== Succinate--CoA ligase (SUCLA2) in Equus caballus [A0A9L0RFQ2] ==

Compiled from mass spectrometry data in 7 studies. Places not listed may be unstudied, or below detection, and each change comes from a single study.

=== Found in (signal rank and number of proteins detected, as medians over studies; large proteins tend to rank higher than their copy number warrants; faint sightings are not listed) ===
* right ventricle  no. 83 of 4600 (1 study)
* right atrium  no. 100 of 3900 (2 studies, 78 to 130)
* left ventricle  no. 150 of 3600 (2 studies, 78 to 220)
* left atrium  no. 150 of 3100 (3 studies, 110 to 200)
* yolk sac fluid  no. 440 of 660 (1 study)
* superficial digital flexor tendon  no. 1200 of 4600 (1 study)
* common digital extensor tendon  no. 1200 of 3800 (1 study)
* dental pulp  no. 580 of 880 (1 study)
* deep digital flexor tendon  no. 1400 of 3900 (1 study)
* myofibroblasts  no. 1800 of 3200 (1 study)